Alpha-1,4-glucan:maltose-1-phosphate maltosyltransferase (glgE) in Pseudomonas aeruginosa

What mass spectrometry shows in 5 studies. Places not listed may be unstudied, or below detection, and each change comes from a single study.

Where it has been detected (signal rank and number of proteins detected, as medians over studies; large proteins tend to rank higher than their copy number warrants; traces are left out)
cultured cells | no. 1600 of 3000 (5 studies, 580 to 2600)

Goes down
oxaborole-resistant mutant 5 vs wild type, in Pseudomonas aeruginosa cultured in LB medium to early stationary phase: 2.1x (n=4)
oxaborole-resistant mutant 7 vs wild type, in Pseudomonas aeruginosa cultured in LB medium to early stationary phase: 1.8x (n=4)
oxaborole-resistant mutant 10 vs wild type, in Pseudomonas aeruginosa cultured in LB medium to early stationary phase: 3.3x (n=4)
oxaborole-resistant mutant 11 vs wild type, in Pseudomonas aeruginosa cultured in LB medium to early stationary phase: 3.1x (n=4)
transition to carbon starvation (immediately after switch) vs 48 h nitrogen starvation, in Pseudomonas aeruginosa UCBPP-PA14 cells in MOPS minimal medium: 1.5x (n=4)
24 h carbon starvation (after nitrogen starvation) vs 48 h nitrogen starvation, in Pseudomonas aeruginosa UCBPP-PA14 cells in MOPS minimal medium: 1.5x (n=4)
nutrient-replete growth vs 48 h nitrogen starvation, in Pseudomonas aeruginosa UCBPP-PA14 cells in MOPS minimal medium: 9.9x (n=4)